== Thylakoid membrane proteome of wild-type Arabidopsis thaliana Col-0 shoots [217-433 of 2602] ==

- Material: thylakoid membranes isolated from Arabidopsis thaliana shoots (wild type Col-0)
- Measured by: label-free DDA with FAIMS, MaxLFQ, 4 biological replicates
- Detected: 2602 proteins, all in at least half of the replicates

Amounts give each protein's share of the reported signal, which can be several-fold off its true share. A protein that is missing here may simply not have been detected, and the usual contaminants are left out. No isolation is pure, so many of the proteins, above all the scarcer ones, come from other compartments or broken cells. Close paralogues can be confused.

Symbol,Protein,Abundance (%),Annotated in
At2g34460,"Uncharacterized protein At2g34460, chloroplastic",0.028,plastid and chloroplast
STR11,"Rhodanese-like domain-containing protein 11, chloroplastic",0.028,plastid and chloroplast
At3g15360,"Thioredoxin M4, chloroplastic",0.027,plastid and chloroplast
PPD4,"PsbP domain-containing protein 4, chloroplastic",0.027,plastid and chloroplast
EGY2,"Probable zinc metalloprotease EGY2, chloroplastic",0.027,plastid and chloroplast
DVR,"Divinyl chlorophyllide a 8-vinyl-reductase, chloroplastic",0.027,plastid and chloroplast
MET1,"Protein MET1, chloroplastic",0.026,plastid and chloroplast
SCY1,"Preprotein translocase subunit SCY1, chloroplastic",0.026,plastid and chloroplast
atpH,"ATP synthase subunit c, chloroplastic",0.026,plastid and chloroplast
TIC20-V,"Protein TIC 20-v, chloroplastic",0.026,plastid and chloroplast
VIPP1,"Membrane-associated protein VIPP1, chloroplastic",0.026,plastid and chloroplast
CCB1,"Protein COFACTOR ASSEMBLY OF COMPLEX C SUBUNIT B CCB1, chloroplastic",0.025,plastid and chloroplast
TATC,"Sec-independent protein translocase protein TATC, chloroplastic",0.025,plastid and chloroplast
At4g24930,"Thylakoid lumenal 17.9 kDa protein, chloroplastic",0.025,plastid and chloroplast
PAP5,"Probable plastid-lipid-associated protein 5, chloroplastic",0.025,plastid and chloroplast
STN7,"Serine/threonine-protein kinase STN7, chloroplastic",0.025,plastid and chloroplast
OEP161,"Outer envelope pore protein 16-1, chloroplastic",0.025,plastid and chloroplast
PAM68,"Protein PAM68, chloroplastic",0.025,plastid and chloroplast
GLO2,Glycolate oxidase 2,0.025,peroxisome
GDCST,"Aminomethyltransferase, mitochondrial",0.024,mitochondrion
GAPA1,"Glyceraldehyde-3-phosphate dehydrogenase GAPA1, chloroplastic",0.024,plastid and chloroplast
At1g32220,"Uncharacterized protein At1g32220, chloroplastic",0.024,plastid and chloroplast
At2g26340,unknown protein,0.024,
TATB,"Sec-independent protein translocase protein TATB, chloroplastic",0.023,plastid and chloroplast
LPA1,"Protein LOW PSII ACCUMULATION 1, chloroplastic",0.023,plastid and chloroplast
ndhL,"NAD(P)H-quinone oxidoreductase subunit L, chloroplastic",0.023,plastid and chloroplast
PPD3,"PsbP domain-containing protein 3, chloroplastic",0.023,plastid and chloroplast
At5g42765,INVOLVED IN: biological_process unknown,0.022,
PLSP1,Chloroplast processing peptidase,0.022,plastid and chloroplast
PLAT1,PLAT domain-containing protein 1,0.022,endoplasmic reticulum and plastid
RPL3A,Large ribosomal subunit protein uL3c,0.021,plastid and chloroplast
FKBP19,"Peptidyl-prolyl cis-trans isomerase FKBP19, chloroplastic",0.021,plastid and chloroplast
GDH3,"Glycine cleavage system H protein 3, mitochondrial",0.021,mitochondrion
At1g65230,"Transmembrane protein, putative (DUF2358)",0.021,
CSP41A,"Chloroplast stem-loop binding protein of 41 kDa a, chloroplastic",0.021,plastid and chloroplast
rpl2-A,Large ribosomal subunit protein uL2cz/uL2cy,0.021,plastid and chloroplast
CCD4,"Probable carotenoid cleavage dioxygenase 4, chloroplastic",0.02,plastid and chloroplast
ARASP2,"Probable membrane metalloprotease ARASP2, chloroplastic",0.02,plastid and chloroplast
At2g36885,unknown protein,0.02,
LIR1,"Light-regulated protein 1, chloroplastic",0.02,plastid and chloroplast
CHL,Chloroplastic lipocalin,0.02,plastid and chloroplast
At2g27290,Protein of unknown function (DUF1279),0.019,
At5g52970,"Thylakoid lumenal 15.0 kDa protein 2, chloroplastic",0.019,plastid and chloroplast
ABC1K3,"Protein ACTIVITY OF BC1 COMPLEX KINASE 3, chloroplastic",0.019,plastid and chloroplast
FKBP18,"Peptidyl-prolyl cis-trans isomerase FKBP18, chloroplastic",0.019,plastid and chloroplast
Y3IP1,"Ycf3-interacting protein 1, chloroplastic",0.019,plastid and chloroplast
At5g48790,Domain of unknown function (DUF1995),0.018,
At5g20140,SOUL heme-binding family protein,0.018,
DTC,Mitochondrial dicarboxylate/tricarboxylate transporter DTC,0.018,mitochondrion
At2g20920,Protein of unknown function (DUF3353),0.018,
RPL1,Large ribosomal subunit protein uL1c,0.018,plastid and chloroplast
CFBP1,"Fructose-1,6-bisphosphatase 1, chloroplastic",0.018,plastid and chloroplast
ndhD,"NAD(P)H-quinone oxidoreductase chain 4, chloroplastic",0.018,plastid and chloroplast
AGT1,Serine--glyoxylate aminotransferase,0.018,peroxisome
GPX1,"Phospholipid hydroperoxide glutathione peroxidase 1, chloroplastic",0.018,plastid and chloroplast
At3g53470,unknown protein,0.018,
LIL3.2,"Light-harvesting complex-like protein 3 isotype 2, chloroplastic",0.017,plastid and chloroplast
STR10,Rhodanese-like domain-containing protein 10,0.017,membrane
At2g07698,"ATPase, F1 complex, alpha subunit protein",0.017,
DIT1,"Dicarboxylate transporter 1, chloroplastic",0.017,plastid and chloroplast
PAP9,"Probable plastid-lipid-associated protein 9, chloroplastic",0.017,plastid and chloroplast
LTO1,Thiol-disulfide oxidoreductase LTO1,0.017,plastid and chloroplast
VTE3,"2-methyl-6-phytyl-1,4-hydroquinone methyltransferase, chloroplastic",0.017,plastid and chloroplast
At1g44920,unknown protein,0.017,
AT5G42070.1,unknown protein,0.017,
RPL24,Large ribosomal subunit protein uL24c,0.017,plastid and chloroplast
rpl22,Large ribosomal subunit protein uL22c,0.017,plastid and chloroplast
ZEP,"Zeaxanthin epoxidase, chloroplastic",0.017,plastid and chloroplast
CLPC1,"Chaperone protein ClpC1, chloroplastic",0.017,plastid and chloroplast
MPT3,"Mitochondrial phosphate carrier protein 3, mitochondrial",0.017,mitochondrion
STN8,"Serine/threonine-protein kinase STN8, chloroplastic",0.016,plastid and chloroplast
HSP70-1,Heat shock 70 kDa protein 1,0.016,cytoplasm and cytosol
SPPA,"Serine protease SPPA, chloroplastic",0.016,plastid and chloroplast
rpl20,Large ribosomal subunit protein bL20c,0.016,plastid and chloroplast
At1g49975,INVOLVED IN: photosynthesis,0.016,
PNSB3,"Photosynthetic NDH subunit of subcomplex B 3, chloroplastic",0.016,plastid and chloroplast
ndhB1,"NAD(P)H-quinone oxidoreductase subunit 2 A, chloroplastic",0.016,plastid and chloroplast
PPD1,"PsbP domain-containing protein 1, chloroplastic",0.016,plastid and chloroplast
rpoC2,DNA-directed RNA polymerase subunit beta'',0.016,plastid and chloroplast
At2g36145,unknown protein,0.016,
RBCS-1B,"Ribulose bisphosphate carboxylase small subunit 1B, chloroplastic",0.015,plastid and chloroplast
AVP1,Pyrophosphate-energized vacuolar membrane proton pump 1,0.015,vacuole and endosome membrane
GER3,Germin-like protein subfamily 3 member 3,0.015,secreted and extracellular space
BAS1,"2-Cys peroxiredoxin BAS1, chloroplastic",0.015,plastid and chloroplast
RPL21,Large ribosomal subunit protein bL21c,0.015,plastid and chloroplast
VDAC3,Mitochondrial outer membrane protein porin 3,0.015,cell membrane and mitochondrion
At1g32060,"Phosphoribulokinase, chloroplastic",0.015,plastid and chloroplast
PPH1,Protein phosphatase 2C 57,0.015,membrane and plastid
FIB1,rRNA 2'-O-methyltransferase fibrillarin 1,0.015,nucleus and nucleolus
LPA2,Protein LPA2,0.015,plastid and chloroplast
PAO,"Pheophorbide a oxygenase, chloroplastic",0.015,plastid and chloroplast
HCF164,"Thioredoxin-like protein HCF164, chloroplastic",0.015,plastid and chloroplast
CAT2,Catalase-2,0.015,cytoplasm and cytosol
FC2,"Ferrochelatase-2, chloroplastic",0.015,plastid and chloroplast
RPL11,Large ribosomal subunit protein uL11c,0.015,plastid and chloroplast
FKBP20-2,"Peptidyl-prolyl cis-trans isomerase FKBP20-2, chloroplastic",0.015,plastid and chloroplast
TMN4,Transmembrane 9 superfamily member 4,0.015,endosome membrane and Golgi
At5g10160,Thioesterase superfamily protein,0.015,
BASS2,"Sodium/pyruvate cotransporter BASS2, chloroplastic",0.015,membrane and plastid
TUBB4,Tubulin beta-4 chain,0.014,cytoplasm and cytoskeleton
RPL17,Large ribosomal subunit protein bL17c,0.014,plastid and chloroplast
FLAP1,"FLUCTUATING-LIGHT-ACCLIMATION protein 1, chloroplastic",0.014,plastid and chloroplast
DIT2-1,"Dicarboxylate transporter 2.1, chloroplastic",0.014,plastid and chloroplast
EGY1,"Probable zinc metalloprotease EGY1, chloroplastic",0.014,plastid and chloroplast
At3g17930,unknown protein,0.014,
At4g28740,FUNCTIONS IN: molecular_function unknown,0.014,
SECE1,Preprotein translocase subunit SECE1,0.014,plastid and chloroplast
CP31A,"31 kDa ribonucleoprotein, chloroplastic",0.014,plastid and chloroplast
At1g03680,"Thioredoxin M1, chloroplastic",0.014,plastid and chloroplast
RPL15,Large ribosomal subunit protein uL15c,0.014,plastid and chloroplast
EMB3003,"Dihydrolipoyllysine-residue acetyltransferase component 5 of pyruvate dehydrogenase complex, chloroplastic",0.014,plastid and chloroplast
TKL-1,"Transketolase-1, chloroplastic",0.014,plastid and chloroplast
At3g43540,Protein of unknown function (DUF1350),0.014,
CHLI1,"Magnesium-chelatase subunit ChlI-1, chloroplastic",0.014,plastid and chloroplast
NHD1,Sodium/proton antiporter 1,0.013,plastid and chloroplast
At4g10000,Thioredoxin family protein,0.013,
SMT1,Cycloartenol-C-24-methyltransferase,0.013,
RABA1A,Ras-related protein RABA1a,0.013,cell membrane
At4g36530,alpha/beta-Hydrolases superfamily protein,0.013,
PEX11D,Peroxisomal membrane protein 11D,0.013,peroxisome
Z-ISO,"15-cis-zeta-carotene isomerase, chloroplastic",0.013,plastid and chloroplast
TERC,"Thylakoid membrane protein TERC, chloroplastic",0.013,plastid and chloroplast
RH32,DEAD-box ATP-dependent RNA helicase 32,0.013,
NDC1,"Alternative NAD(P)H-ubiquinone oxidoreductase C1, chloroplastic/mitochondrial",0.013,mitochondrion and plastid
At5g52780,Uncharacterized protein PAM68-like,0.013,membrane
HPR,"Glycerate dehydrogenase HPR, peroxisomal",0.013,peroxisome
RPL29,Large ribosomal subunit protein uL29c,0.013,plastid and chloroplast
GAPA2,"Glyceraldehyde-3-phosphate dehydrogenase GAPA2, chloroplastic",0.013,plastid and chloroplast
PLGG1,"Plastidal glycolate/glycerate translocator 1, chloroplastic",0.013,plastid and chloroplast
CYP28,"Peptidyl-prolyl cis-trans isomerase CYP28, chloroplastic",0.012,plastid and chloroplast
At2g22230,Thioesterase superfamily protein,0.012,
FZL,"Probable transmembrane GTPase FZO-like, chloroplastic",0.012,plastid and chloroplast
CYSC1,"Bifunctional L-3-cyanoalanine synthase/cysteine synthase C1, mitochondrial",0.012,mitochondrion
LPD1,"Dihydrolipoyl dehydrogenase 1, mitochondrial",0.012,mitochondrion
PGK1,"Phosphoglycerate kinase 1, chloroplastic",0.012,plastid and chloroplast
EIF4A1,Eukaryotic initiation factor 4A-1,0.012,cytoplasm
AOC1,"Allene oxide cyclase 1, chloroplastic",0.012,plastid and chloroplast
At1g50450,Saccharopine dehydrogenase,0.012,
ABC1K1,"Protein ACTIVITY OF BC1 COMPLEX KINASE 1, chloroplastic",0.012,plastid and chloroplast
CURT1D,"Protein CURVATURE THYLAKOID 1D, chloroplastic",0.012,plastid and chloroplast
DEGP8,"Protease Do-like 8, chloroplastic",0.012,plastid and chloroplast
CGL160,"Protein CONSERVED ONLY IN THE GREEN LINEAGE 160, chloroplastic",0.012,plastid and chloroplast
RABD2B,Ras-related protein RABD2b,0.011,Golgi
At3g09050,unknown protein,0.011,
RPL6,Large ribosomal subunit protein uL6c,0.011,plastid and chloroplast
At5g59250,"D-xylose-proton symporter-like 3, chloroplastic",0.011,plastid and chloroplast
AT3G52230.1,unknown protein,0.011,
At1g64355,unknown protein,0.011,
At1g04040,"HAD superfamily, subfamily IIIB acid phosphatase",0.011,
TIC110,"Protein TIC110, chloroplastic",0.011,plastid and chloroplast
HCAR,"7-hydroxymethyl chlorophyll a reductase, chloroplastic",0.011,plastid and chloroplast
HHL1,"Protein HHL1, chloroplastic",0.011,plastid and chloroplast
At1g52510,alpha/beta-Hydrolases superfamily protein,0.011,
TIP2-1,Aquaporin TIP2-1,0.011,vacuole
OR,"Protein ORANGE, chloroplastic",0.011,plastid and chloroplast
At1g28140,unknown protein,0.011,
At5g22880,Histone H2B.10,0.011,nucleus and chromosome
GGAT1,Glutamate--glyoxylate aminotransferase 1,0.011,peroxisome
VHA-B3,V-type proton ATPase subunit B3,0.011,vacuole
RPP0B,Large ribosomal subunit protein uL10y,0.011,
GRF1,14-3-3-like protein GF14 chi,0.011,nucleus and cytoplasm
HTR2,Histone H3.1,0.011,nucleus and chromosome
FBA3,"Fructose-bisphosphate aldolase 3, chloroplastic",0.01,plastid and chloroplast
At1g78915,Tetratricopeptide repeat (TPR)-like superfamily protein,0.01,
At4g02725,unknown protein,0.01,
RPL27,Large ribosomal subunit protein bL27c,0.01,plastid and chloroplast
PIP1-2,Aquaporin PIP1-2,0.01,cell membrane
At1g14270,CAAX amino terminal protease family protein,0.01,
At5g35170,"Adenylate kinase 5, chloroplastic",0.01,plastid and chloroplast
LPA3,Protein LPA3,0.0099,plastid and chloroplast
PATL1,Patellin-1,0.0099,membrane and cytoplasm
ACT7,Actin-7,0.0099,cytoplasm and cytoskeleton
TMN7,Transmembrane 9 superfamily member 7,0.0099,endosome membrane and Golgi
ACT8,Actin-8,0.0099,cytoplasm and cytoskeleton
VTE1,"Tocopherol cyclase, chloroplastic",0.0098,plastid and chloroplast
At1g71480,Nuclear transport factor 2 (NTF2) family protein,0.0097,
ESM1,GDSL esterase/lipase ESM1,0.0097,secreted
At1g64680,unknown protein,0.0097,
CYP20-3,"Peptidyl-prolyl cis-trans isomerase CYP20-3, chloroplastic",0.0096,plastid and chloroplast
At1g51060,Probable histone H2A.1,0.0095,nucleus and chromosome
rpl14,Large ribosomal subunit protein uL14c,0.0095,plastid and chloroplast
PPD2,"PsbP domain-containing protein 2, chloroplastic",0.0095,plastid and chloroplast
RPL18C,Large ribosomal subunit protein eL18x,0.0094,
MPPalpha1,"Probable mitochondrial-processing peptidase subunit alpha-1, mitochondrial",0.0093,mitochondrion
RPL10,Large ribosomal subunit protein uL10c,0.0093,plastid and chloroplast
RPL4D,Large ribosomal subunit protein uL4y,0.0093,
TIC55,"Protein TIC 55, chloroplastic",0.0092,plastid and chloroplast
DEGP5,"Protease Do-like 5, chloroplastic",0.0092,plastid and chloroplast
At5g27390,Mog1/PsbP/DUF1795-like photosystem II reaction center PsbP family protein,0.0092,
VHA-G1,V-type proton ATPase subunit G1,0.0091,cell membrane and vacuole
RPS27AB,Ubiquitin-ribosomal protein eS31y fusion protein,0.009,cytoplasm and nucleus
RPL10AB,Large ribosomal subunit protein uL1y,0.009,
At5g05200,"Uncharacterized aarF domain-containing protein kinase At5g05200, chloroplastic",0.009,plastid and chloroplast
HEMC,"Porphobilinogen deaminase, chloroplastic",0.009,plastid and chloroplast
PAP10,"Probable plastid-lipid-associated protein 10, chloroplastic",0.0089,plastid and chloroplast
LUT2,"Lycopene epsilon cyclase, chloroplastic",0.0089,plastid and chloroplast
rps3,Small ribosomal subunit protein uS3c,0.0089,plastid and chloroplast
RPS16-1,Small ribosomal subunit protein bS16cy,0.0089,plastid and chloroplast
CPN60B2,"Chaperonin 60 subunit beta 2, chloroplastic",0.0088,plastid and chloroplast
rpoA,DNA-directed RNA polymerase subunit alpha,0.0088,plastid and chloroplast
AT5G16660.1,unknown protein,0.0088,
NOL,"Chlorophyll(ide) b reductase NOL, chloroplastic",0.0087,plastid and chloroplast
ABC1K8,"Protein ACTIVITY OF BC1 COMPLEX KINASE 8, chloroplastic",0.0087,plastid and chloroplast
FKBP16-1,"Peptidyl-prolyl cis-trans isomerase FKBP16-1, chloroplastic",0.0086,plastid and chloroplast
FLN2,"Fructokinase-like 2, chloroplastic",0.0086,plastid and chloroplast
PTAC3,plastid transcriptionally active 3,0.0086,
At4g24090,unknown protein,0.0086,
At3g58610,"Ketol-acid reductoisomerase, chloroplastic",0.0085,plastid and chloroplast
RPL4,Large ribosomal subunit protein uL4c,0.0085,plastid and chloroplast
CPN60A1,"Chaperonin 60 subunit alpha 1, chloroplastic",0.0085,plastid and chloroplast
FPG1,Formamidopyrimidine-DNA glycosylase,0.0085,nucleus
SRK2G,Serine/threonine-protein kinase SRK2G,0.0084,nucleus
PYG7,"Tetratricopeptide repeat domain-containing protein PYG7, chloroplastic",0.0084,plastid and chloroplast
At1g42960,expressed protein localized to the inner membrane of the chloroplast.,0.0084,
RER4,"Protein RETICULATA-RELATED 4, chloroplastic",0.0083,plastid and chloroplast
AT5G15802.1,unknown protein,0.0082,
At2g17972,unknown protein,0.0082,